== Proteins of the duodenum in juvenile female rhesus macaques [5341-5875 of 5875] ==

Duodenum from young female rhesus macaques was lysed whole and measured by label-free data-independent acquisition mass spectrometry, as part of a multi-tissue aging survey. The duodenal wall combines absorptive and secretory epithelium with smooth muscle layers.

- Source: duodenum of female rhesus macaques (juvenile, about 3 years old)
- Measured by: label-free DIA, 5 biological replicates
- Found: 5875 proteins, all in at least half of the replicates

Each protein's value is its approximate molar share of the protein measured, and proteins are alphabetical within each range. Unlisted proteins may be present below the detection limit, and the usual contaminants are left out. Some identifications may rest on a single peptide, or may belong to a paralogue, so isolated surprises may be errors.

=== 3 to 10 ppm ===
- A0A1D5Q8T8
- A0A1D5QII0
- A0A1D5QPP4
- A0A1D5QQA0
- A0A1D5QT70
- A0A1D5QV89
- A0A1D5QX22
- A0A1D5QZJ9
- A0A1D5R1Z8
- A0A1D5R4J9
- A0A1D5R721
- A0A1D5R787
- A0A1D5RAI8
- A0A1D5RFW5
- A0A1D5RGV1
- Disintegrin and metalloproteinase domain-containing protein 17 (ADAM17)
- Mannosyltransferase (ALG9)
- Ankyrin repeat domain-containing protein 17 (ANKRD17)
- Rho guanine nucleotide exchange factor 18 isoform b (ARHGEF18)
- Armadillo repeat-containing protein 6 (ARMC6)
- B6CJX9
- non-specific serine/threonine protein kinase (BMP2K)
- BRMS1 transcriptional repressor and anoikis regulator (BRMS1)
- C1GALT1-specific chaperone 1 (C1GALT1C1)
- Coiled-coil domain containing 12 (CCDC12)
- Translation initiation factor eIF2 assembly protein (CDC123)
- Protein Churchill (CHURC1)
- Cytoplasmic linker associated protein 1 (CLASP1)
- CAP-Gly domain-containing linker protein 2 isoform 1 (CLIP2)
- C-Maf-inducing protein (CMIP)
- Death domain-containing protein CRADD (CRADD)
- Cartilage acidic protein 1 (CRTAC1)
- RNA polymerase II subunit A C-terminal domain phosphatase (CTDP1)
- ATP-dependent RNA helicase (DDX24)
- RNA helicase (DHX38)
- Disco interacting A (DIP2A)
- 2'-deoxynucleoside 5'-phosphate N-hydrolase 1 (DNPH1)
- Deoxynucleotidyltransferase terminal interacting protein 2 (DNTTIP2)
- Dedicator of cytokinesis 10 (DOCK10)
- Dpy-19 like C-mannosyltransferase 1 (DPY19L1)
- Hepatocyte growth factor activator serine protease (EGK_00031)
- Spectrin alpha chain, erythrocytic 1 (EGK_01461)
- Ig-like domain-containing protein (EGK_02589)
- FGFR1 oncogene partner 2 (EGK_03478)
- Glypican-1 (EGK_04975)
- Lymphatic vessel endothelial hyaluronic acid receptor 1 (EGK_06490)
- Tudor domain-containing protein 7 (EGK_07520)
- Reversion-inducing cysteine-rich protein with Kazal motifs (EGK_07544)
- p14-INK4b (EGK_07655)
- UBX domain-containing protein 7 (EGK_12262)
- Probable RNA polymerase II nuclear localization protein SLC7A6OS (EGK_12924)
- GTPase IMAP family member GIMD1 (EGK_15992)
- Ribonucleases P/MRP protein subunit POP1 (EGK_19156)
- Uncharacterized protein (EGK_20396)
- Ig-like domain-containing protein (EGK_21273)
- Engulfment and cell motility 3 (ELMO3)
- Echinoderm microtubule-associated protein-like 3 (EML3)
- Endoglin (ENG)
- Exophilin 5 (EXPH5)
- Coagulation factor XII (F12)
- F6Q3M0
- F6SXF3
- F6WWP1
- F6YYY3
- F7F6P6
- F7GEI0
- F7GVN8
- F7GYP6
- F7H529
- Family with sequence similarity 83 member H (FAM83H)
- Fat storage-inducing transmembrane protein 2 (FITM2)
- G7MMD5
- G7NAK5
- G7NR15
- GRB2 associated binding protein 1 (GAB1)
- GRIP and coiled-coil domain containing 2 (GCC2)
- Guanine nucleotide-binding protein subunit gamma (GNG7)
- General transcription factor IIE subunit 1 (GTF2E1)
- General transcription factor 3C polypeptide 5 (GTF3C5)
- PTB domain-containing engulfment adapter protein 1 (GULP1)
- Hexosaminidase D (HEXD)
- Alpha-L-iduronidase (IDUA)
- Insulin-like growth factor-binding protein 7 (IGFBP7)
- Immunoglobulin superfamily member 8 (IGSF8)
- Integrin beta (ITGB7)
- Protein IWS1 homolog (IWS1)
- KN motif and ankyrin repeat domains 3 (KANK3)
- Kinesin-like protein KIF21A (KIF21A)
- Laminin subunit beta-3 (LAMB3)
- Lipid droplet-associated hydrolase (LDAH)
- DNA ligase (LIG3)
- Single Ig IL-1-related receptor (LOC100425060)
- Lysophosphatidylcholine acyltransferase 1 (LPCAT1)
- Myelin basic protein (MBP)
- Alpha-1,3-mannosyl-glycoprotein 4-beta-N-acetylglucosaminyltransferase A (MGAT4A)
- MLLT1 super elongation complex subunit (MLLT1)
- Myeloperoxidase (MPO)
- Mitochondrial poly(A) polymerase (MTPAP)
- Peptide chain release factor 1-like, mitochondrial (MTRF1L)
- Metaxin (MTX3)
- E3 ubiquitin-protein ligase MYCBP2 (MYCBP2)
- N-alpha-acetyltransferase 35, NatC auxiliary subunit (NAA35)
- NudE neurodevelopment protein 1 (NDE1)
- Neuropilin (NRP2)
- 28S rRNA (cytosine-C(5))-methyltransferase (NSUN5)
- Nuclear FMR1 interacting protein 2 (NUFIP2)
- Opioid growth factor receptor (OGFR)
- Neutrophil defensin 2 (P82317)
- Protein associated with LIN7 2, MAGUK p55 family member (PALS2)
- Piezo type mechanosensitive ion channel component 1 (PIEZO1)
- Mannosyltransferase (PIGB)
- Membrane-associated phosphatidylinositol transfer protein 1 isoform a (PITPNM1)
- Serine/threonine-protein kinase N1 (PKN1)
- DNA polymerase (POLB)
- Periodic tryptophan protein 2 homolog (PWP2)
- Ras-related protein Rab (RAB32)
- E3 ubiquitin-protein ligase RING1 (RING1)
- Receptor-interacting serine/threonine-protein kinase 3 (RIPK3)
- Semaphorin-4D (SEMA4D)
- Selenide, water dikinase 2 (SEPHS2)
- Serine incorporator 3 (SERINC3)
- Small G protein signaling modulator 3 (SGSM3)
- Sharpin (SHARPIN)
- Anion exchange protein (SLC4A2)
- High affinity cationic amino acid transporter 1 (SLC7A1)
- Son of sevenless homolog 1 (SOS1)
- Sp1 transcription factor (SP1)
- alpha-N-acetylgalactosaminide alpha-2,6-sialyltransferase (ST6GALNAC1)
- StAR-related lipid transfer protein 13 (STARD13)
- Syntaxin 10 (STX10)
- Formylglycine-generating enzyme (SUMF1)
- Sushi domain containing 2 (SUSD2)
- E3 ubiquitin-protein ligase synoviolin (SYVN1)
- Transmembrane p24 trafficking protein 1 (TMED1)
- Transmembrane protein 126B (TMEM126B)
- Trimethyllysine dioxygenase, mitochondrial (TMLHE)
- TNF receptor-associated factor (TRAF2)
- Tripartite motif-containing protein 26 (TRIM26)
- Thyroid hormone receptor interactor 6 (TRIP6)
- Vacuolar protein sorting-associated protein 18 homolog (VPS18)
- WD repeat-containing protein 3 (WDR3)
- WD repeat domain 36 (WDR36)
- WD repeat-containing protein 7 (WDR7)
- WD repeat-containing protein 91 (WDR91)
- Zinc finger C2HC domain-containing protein 1A (ZC2HC1A)
- E3 ubiquitin-protein ligase ZFP91 (ZFP91)
- Zinc finger protein 185 with LIM domain (ZNF185)

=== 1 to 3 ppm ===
- A0A1D5Q143
- A0A1D5Q343
- A0A1D5Q3P4
- A0A1D5Q5K0
- A0A1D5Q5U3
- A0A1D5Q5X1
- A0A1D5Q6I5
- A0A1D5Q6V5
- A0A1D5Q7F5
- A0A1D5Q9E7
- A0A1D5QAY6
- A0A1D5QBM1
- A0A1D5QDB5
- A0A1D5QDZ1
- A0A1D5QEJ4
- A0A1D5QFW4
- A0A1D5QGK1
- A0A1D5QHL8
- A0A1D5QN59
- A0A1D5QNM6
- A0A1D5QNU0
- A0A1D5QPW9
- A0A1D5QQ20
- A0A1D5QRD4
- A0A1D5QRL7
- A0A1D5QWJ8
- A0A1D5QXN0
- A0A1D5R0M4
- A0A1D5R1E8
- A0A1D5R2D6
- A0A1D5R4Z3
- A0A1D5R525
- A0A1D5R6W1
- A0A1D5R857
- A0A1D5RBX7
- A0A1D5RCP6
- A0A1D5RDI2
- A0A1D5RE12
- A0A1D5RE15
- A0A1D5RE53
- A0A1D5RFE5
- A0A1D5RGF6
- Coagulation factor IX (A8CZ27)
- Acyl-coenzyme A oxidase (ACOX3)
- N-acyl-aromatic-L-amino acid amidohydrolase (ACY3)
- N6-Methyl-AMP deaminase (ADAL)
- ArfGAP with dual PH domains 1 (ADAP1)
- AarF domain containing kinase 5 (ADCK5)
- Actin filament-associated protein 1-like 2 (AFAP1L2)
- ArfGAP with GTPase domain, ankyrin repeat and PH domain 3 (AGAP3)
- non-specific serine/threonine protein kinase (AKT3)
- AKT-interacting protein (AKTIP)
- Dol-P-Man:Man(5)GlcNAc(2)-PP-Dol alpha-1,3-mannosyltransferase (ALG3)
- Anaphase-promoting complex subunit 1 (ANAPC1)
- Ankyrin repeat domain-containing protein 49 (ANKRD49)
- Adaptor related protein complex 4 subunit mu 1 (AP4M1)
- Apolipoprotein B receptor (APOBR)
- Rho GTPase-activating protein 26 (ARHGAP26)
- Rho guanine nucleotide exchange factor 17 (ARHGEF17)
- RBR-type E3 ubiquitin transferase (ARIH2)
- LisH domain-containing protein ARMC9 (ARMC9)
- Sugar phosphate phosphatase (ARMT1)
- ArfGAP with SH3 domain, ankyrin repeat and PH domain 1 (ASAP1)
- Asparagine synthetase [glutamine-hydrolyzing] (ASNS)
- Aspartoacylase (ASPA)
- Autophagy-related protein 16-1 (ATG16L1)
- Phospholipid-transporting ATPase (ATP8A1)
- Phospholipid-transporting ATPase (ATP9A)
- Advillin (AVIL)
- BRCA2 and CDKN1A interacting protein (BCCIP)
- B-cell lymphoma/leukemia 10 (BCL10)
- Bcl-2-related ovarian killer protein (BOK)
- BRMS1 like transcriptional repressor (BRMS1L)
- B-TFIID TATA-box binding protein associated factor 1 (BTAF1)
- Thymidylate synthase (C1KES6)
- Complement component C6 (C6)
- Caspase activity and apoptosis inhibitor 1 (CAAP1)
- calcium/calmodulin-dependent protein kinase (CAMK2A)
- Calmodulin-regulated spectrin-associated protein 3 isoform 2 (CAMSAP3)
- Coiled-coil domain-containing protein 43 (CCDC43)
- CCM2 scaffold protein (CCM2)
- Cyclin T1 (CCNT1)
- Immunoglobulin superfamily member 2 (CD101)
- B-cell antigen receptor complex-associated protein alpha chain (CD79A)
- cyclin-dependent kinase (CDK18)
- Cyclin-dependent kinase 7 (CDK7)
- Cyclin-dependent kinase inhibitor 1B (CDKN1B)
- CEA cell adhesion molecule 1 (CEACAM1)
- Cilia- and flagella-associated protein 36 (CFAP36)
- Cilia and flagella associated protein 47 (CFAP47)
- Complement factor H related 5 (CFHR2)
- Properdin (CFP)
- Chromodomain helicase DNA binding protein 1 (CHD1)
- Chromatin accessibility complex protein 1 (CHRAC1)
- Acetylcholine receptor subunit epsilon (CHRNE)
- Chloride channel protein 2 (CLCN2)
- Colipase (CLPS)
- Collagen type V alpha 3 chain (COL5A3)
- Coronin (CORO2B)
- Cytoplasmic polyadenylation element binding protein 4 (CPEB4)
- Ceramide-1-phosphate transfer protein (CPTP)
- Cysteine rich secretory protein 3 (CRISP3)
- Cathepsin G (CTSG)
- CTTNBP2 N-terminal like (CTTNBP2NL)
- Cytoplasmic tRNA 2-thiolation protein 2 (CTU2)
- Homeobox protein cut-like (CUX2)
- Death domain-associated protein 6 (DAXX)
- 5'-(N(7)-methylguanosine 5'-triphospho)-[mRNA] hydrolase (DCP1A)
- Sphingolipid delta(4)-desaturase DES1 (DEGS1)
- Diacylglycerol kinase (DGKQ)
- Diacylglycerol kinase (DGKZ)
- Dehydrogenase/reductase SDR family member 13 (DHRS13)
- RNA helicase (DHX58)
- Endoribonuclease Dicer (DICER1)
- rRNA adenine N(6)-methyltransferase (DIMT1)
- Disco-interacting protein 2 homolog C (DIP2C)
- DmX-like protein 1 (DMXL1)
- DnaJ homolog subfamily C member 5 (DNAJC5)
- Dynamin-binding protein (DNMBP)
- Deoxynucleotidyltransferase terminal-interacting protein 1 (DNTTIP1)
- Dihydropyrimidinase-related protein 5 (DPYSL5)
- Dystrobrevin binding protein 1 (DTNBP1)
- Dual specificity tyrosine-phosphorylation-regulated kinase 1A (DYRK1A)
- Integrator complex subunit 3 (EGK_01337)
- Heat shock protein family A (Hsp70) member 12B (EGK_02619)
- MICAL-like protein 1 (EGK_03028)
- Tapasin-related protein (EGK_03272)
- Complex 1 LYR protein domain-containing protein (EGK_03470)
- Polypeptide N-acetylgalactosaminyltransferase (EGK_04452)
- 40S ribosomal protein S12 (EGK_05269)
- EH domain-binding protein 1-like protein 1 (EGK_06006)
- Integrator complex subunit 5 (EGK_06107)
- Phosphatidylinositol 4-phosphate 3-kinase C2 domain-containing subunit alpha (EGK_06456)
- Microtubule associated protein 6 (EGK_06692)
- PHD-type domain-containing protein (EGK_06710)
- Esterase OVCA2 (EGK_07995)
- Cytokine receptor-like factor 3 (EGK_08372)
- Ferredoxin-2, mitochondrial (EGK_10094)
- SURP and G-patch domain containing 1 (EGK_10359)
- Adhesion G-protein coupled receptor G7 (EGK_11238)
- Phosphatidate cytidylyltransferase, mitochondrial (EGK_11415)
- HIRA-interacting protein 3 (EGK_12662)
- Metallothionein (EGK_12807)
- GDP-fucose protein O-fucosyltransferase 2 (EGK_13169)
- Frizzled-1 (EGK_13952)
- E3 ubiquitin-protein ligase PPP1R11 (EGK_14658)
- Ovarian zinc finger protein (EGK_15697)
- Transportin-1 (EGK_16573)
- Protein farnesyltransferase subunit beta (EGK_18289)
- Protein PALS1 (EGK_18301)
- Armadillo repeat-containing protein 1 (EGK_18995)
- RPE-spondin (EGK_19037)
- J domain-containing protein (EGK_19744)
- protein acetyllysine N-acetyltransferase (EGK_19808)
- Histone deacetylase (EGK_20633)
- Ectonucleoside triphosphate diphosphohydrolase 2 (ENTPD2)
- E1A-binding protein p400 (EP400)
- Protein 4.1 (EPB41)
- Ephrin type-B receptor 1 (EPHB1)
- Ephrin type-B receptor 3 (EPHB3)
- ethanolamine kinase (ETNK1)
- Exonuclease 3'-5' domain-containing protein 2 (EXD2)
- Exostosin-like 2 (EXTL2)
- High affinity immunoglobulin gamma Fc receptor I (F5A875)
- F6RD69
- F6SM46
- F6TAY7
- F6VHB1
- F6W271
- F6W422
- F6WRV0
- F6WW12
- F6Z321
- F7B9P7
- F7C5P6
- F7EES6
- F7FP28
- F7G9T2
- F7GBC7
- F7GHV7
- F7GRE8
- F7GWN5
- F7GX31
- F7GZA6
- F7GZV9
- F7H1N6
- F7H239
- F7H6P7
- F7HAV2
- F7HP24
- F7HPK4
- Family with sequence similarity 151 member B (FAM151B)
- F-box only protein 4 (FBXO4)
- F-box protein 6 (FBXO6)
- F-box/WD repeat-containing protein 2 (FBXW2)
- Filamin A interacting protein 1 (FILIP1)
- FYN-binding protein 1 (FYB1)
- Growth arrest-specific protein 7 (GAS7)
- Transcription factor GATA-4 (GATA4)
- GDNF family receptor alpha-1 (GFRA1)
- mRNA export factor GLE1 (GLE1)
- Glypican 6 (GPC6)
- GRAM domain containing 4 (GRAMD4)
- G protein-coupled receptor kinase (GRK5)
- H9Z2K0
- Factor VII-activating protease (HABP2)
- HEAT repeat-containing protein 5A (HEATR5A)
- Protein-S-isoprenylcysteine O-methyltransferase (ICMT)
- DNA-binding protein SMUBP-2 (IGHMBP2)
- Inhibitor of nuclear factor kappa B kinase subunit beta (IKBKB)
- Interleukin-1 receptor accessory protein (IL1RAP)
- Integrator complex subunit 4 (INTS4)
- Integrator complex subunit 9 (INTS9)
- Importin-11 (IPO11)
- Interferon regulatory factor 2-binding protein 1 (IRF2BP1)
- Iron-sulfur cluster assembly 1 homolog, mitochondrial (ISCA1)
- Integrin beta (ITGB3)
- Jupiter microtubule associated homolog 1 (JPT1)
- Kelch-like ECH-associated protein 1 (KEAP1)
- KH and NYN domain containing (KHNYN)
- KIAA1217 (KIAA1217)
- Kinesin-like protein (KIF3B)
- Laminin subunit alpha-2 (LAMA2)
- Ubiquitin-conjugating enzyme E2 C (LOC714349)
- Complement C3 (LOC714514)
- Signal regulatory protein gamma (LOC716034)
- Uncharacterized protein (LOC716490)
- Aldo-keto reductase family 1 member C8 (LOC722485)
- LRAT domain containing 1 (LRATD1)
- Leucine rich repeats and calponin homology domain containing 1 (LRCH1)
- Leucine-rich repeat-containing protein 19 (LRRC19)
- LYR motif-containing protein 4 isoform 1 (LYRM4)
- LysM and putative peptidoglycan-binding domain-containing protein 2 (LYSMD2)
- Dual specificity mitogen-activated protein kinase kinase 4 (MAP2K4)
- Matrilin-2 (MATN2)
- Mitochondrial calcium uniporter regulator 1 (MCUR1)
- Male-enhanced antigen 1 (MEA1)
- MTOR-associated protein MEAK7 (MEAK7)
- Mediator of RNA polymerase II transcription subunit 14 (MED14)
- Mediator of RNA polymerase II transcription subunit 4 (MED4)
- Elongation of very long chain fatty acids protein 1 (MED8)
- Mediator of RNA polymerase II transcription subunit 9 (MED9)
- Methyltransferase-like protein 10 (METTL10)
- Alpha-1,3-mannosyl-glycoprotein 2-beta-N-acetylglucosaminyltransferase (MGAT1)
- F-actin monooxygenase (MICAL3)
- Ubiquitin carboxyl-terminal hydrolase (MINDY1)
- GATOR2 complex protein MIOS (MIOS)
- Max-like protein X (MLX)
- interstitial collagenase (MMP1)
- Multimerin-2 (MMRN2)
- Vacuolar fusion protein MON1 homolog (MON1A)
- Myocardin related transcription factor B (MRTFB)
- Mitochondrial fission regulator (MTFR1)
- Methylenetetrahydrofolate reductase (MTHFR)
- Mitochondrial ubiquitin ligase activator of NFKB 1 (MUL1)
- N-alpha-acetyltransferase 20 (NAA20)
- Nibrin (NBN)
- NCK associated protein 5 like (NCKAP5L)
- Neurofilament light polypeptide (NEFL)
- Neurofascin (NFASC)
- Nuclear factor of activated T cells 2 (NFATC2)
- Nipped-B protein (NIPBL)
- Niemann-Pick C1-like 1 protein (NPC1L1)
- Ribosyldihydronicotinamide dehydrogenase [quinone] (NQO2)
- Nuclear receptor subfamily 2 group C member 2 (NR2C2)
- Nuclear receptor 2C2-associated protein (NR2C2AP)
- ORMDL sphingolipid biosynthesis regulator 3 (ORMDL3)
- Protein-arginine deiminase (PADI2)
- Peptidyl arginine deiminase 4 (PADI4)
- Paladin (PALD1)
- Peptidylglycine alpha-amidating monooxygenase (PAM)
- pantothenate kinase (PANK2)
- Papilin (PAPLN)
- Poly(A)-specific ribonuclease PARN (PARN)
- Poly [ADP-ribose] polymerase (PARP2)
- Prenylcysteine oxidase 1 like (PCYOX1L)
- Phosphodiesterase (PDE1B)
- Phosphodiesterase (PDE1C)
- Platelet-derived growth factor receptor beta (PDGFRB)
- Peroxisomal ATPase PEX6 (PEX6)
- Glucose 1,6-bisphosphate synthase (PGM2L1)
- Phosphatase and actin regulator 4 (PHACTR4)
- Phosphorylated adapter RNA export protein (PHAX)
- PHD finger protein 3 (PHF3)
- 5-phosphohydroxy-L-lysine phospho-lyase (PHYKPL)
- PRKCA-binding protein (PICK1)
- Phosphatidylinositol-4-phosphate 5-kinase type 1 gamma (PIP5K1C)
- Triacylglycerol lipase (PNLIP)
- Partner of NOB1 homolog (PNO1)
- DNA polymerase subunit gamma-1 (POLG)
- Myocardial zonula adherens protein (POLR2M)
- DNA-directed RNA polymerase subunit (POLR3A)
- Protein phosphatase 1 regulatory subunit 21 (PPP1R21)
- Pre-mRNA-splicing factor 18 (PRPF18)
- Proteasome assembly chaperone 4 (PSMG4)
- Tyrosine-protein phosphatase non-receptor type (PTPN2)
- Pumilio RNA binding family member 2 (PUM2)
- Pseudouridylate synthase 7 homolog (PUS7)
- Glutamine rich 1 (QRICH1)
- Ras-related protein Rab-12 (RAB12)
- RAB31, member RAS onco family (RAB31)
- Ras-related protein Rap-2 (RAP2A)
- Ras GTPase-activating protein 3 (RASA3)
- Ribonucleoprotein PTB-binding 1 (RAVER2)
- REL proto-onco, NF-kB subunit (REL)
- RNA exonuclease 1 homolog (REXO1)
- Rho-related BTB domain-containing protein 2 (RHOBTB2)
- Rhophilin-2 (RHPN2)
- RAD50-interacting protein 1 (RINT1)
- E3 ubiquitin-protein ligase RNF170 (RNF170)
- Ring finger protein 25 (RNF25)
- Oral alpha defensin 1 (ROAD-1)
- Protein S100 (S100A8)
- SET binding factor 2 (SBF2)
- Sodium channel protein (SCN9A)
- SH3 domain-containing protein 19 (SH3D19)
- Sirtuin 3 (SIRT3)
- Mitochondrial outer membrane protein SLC25A46 (SLC25A46)
- Zinc transporter (SLC30A5)
- Solute carrier family 30 member 6 (SLC30A6)
- Copper transport protein (SLC31A1)
- Organic solute transporter subunit alpha (SLC51A)
- Solute carrier family 66 member 3 (SLC66A3)
- SWI/SNF related, matrix associated, actin dependent regulator of chromatin, subfamily d, member 1 (SMARCD1)
- Multifunctional fusion protein (SNAP25)
- Alpha-synuclein (SNCA)
- Sorting nexin-15 (SNX15)
- Sorting nexin-30 (SNX30)
- Sorting nexin-8 (SNX8)
- Sortilin-related receptor (SORL1)
- Protein spinster homolog 1 (SPNS1)
- non-specific serine/threonine protein kinase (STK25)
- Stonin-1 (STON1)
- Syntaxin-18 (STX18)
- Synapsin-1 (SYN1)
- Synapsin II (SYN2)
- Synaptojanin-1 (SYNJ1)
- Transmembrane anterior posterior transformation 1 (TAPT1)
- TBC1 domain family member 8B (TBC1D8B)
- TBC1 domain family member 9 (TBC1D9)
- Transcobalamin-2 (TCN2)
- Telomeric repeat-binding factor 2 (TERF2)
- Testis expressed 10 (TEX10)
- rRNA adenine N(6)-methyltransferase (TFB1M)
- Trimethylguanosine synthase (TGS1)
- Transmembrane protein 238 (TMEM238)
- Activated CDC42 kinase 1 (TNK2)
- TRAF3 interacting protein 3 (TRAF3IP3)
- E3 ubiquitin-protein ligase TRIM33 (TRIM33)
- RING-type E3 ubiquitin transferase (TRIM4)
- Pachytene checkpoint protein 2 homolog (TRIP13)
- TruB pseudouridine synthase family member 2 (TRUB2)
- Tetraspanin (TSPAN14)
- UBA domain containing 1 (UBAC1)
- E3 ubiquitin-protein ligase (UBR3)
- Serine/threonine-protein kinase ULK3 (ULK3)
- UPF3B regulator of nonsense mediated mRNA decay (UPF3B)
- UTP14A small subunit processome component (UTP14A)
- Vasorin (VASN)
- DDB1- and CUL4-associated factor 1 (VPRBP)
- WD repeat and HMG-box DNA-binding protein 1 (WDHD1)
- tRNA (34-2'-O)-methyltransferase regulator WDR6 (WDR6)
- Yes1 associated transcriptional regulator (YAP1)
- Protein yippee-like (YPEL5)
- YTH domain-containing family protein (YTHDC1)
- Zinc finger CCCH-type containing 7B (ZC3H7B)
- Palmitoyltransferase (ZDHHC13)
- mRNA decay activator protein ZFP36 (ZFP36L2)
- RING-type E3 ubiquitin transferase (ZNF598)
- Zinc finger protein 787 (ZNF787)
- Zinc finger protein 800 (ZNF800)
- Sjoegren syndrome/scleroderma autoantigen 1 (ZNRD2)

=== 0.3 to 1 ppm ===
- A0A1D5QTU2
- A0A1D5QWZ2
- AP complex subunit sigma (AP4S1)
- CD180 antigen (CD180)
- CD276 antigen (CD276)
- CDC42 small effector protein 1 (CDC42SE1)
- Peroxidasin (EGK_05020)
- BRCA1 associated ATM activator 1 (EGK_13425)
- Epsin 3 (EPN3)
- Integral membrane protein 2 (ITM2C)
- DNA-directed RNA polymerases I, II, and III subunit RPABC4 (POLR2K)
- SEC14 domain and spectrin repeat-containing protein 1 (SESTD1)
- SS nuclear autoantigen 1 (SSNA1)
- Serine/threonine-protein kinase 11-interacting protein (STK11IP)
- Transforming growth factor beta receptor associated protein 1 (TGFBRAP1)
- ZFP3 zinc finger protein (ZFP3)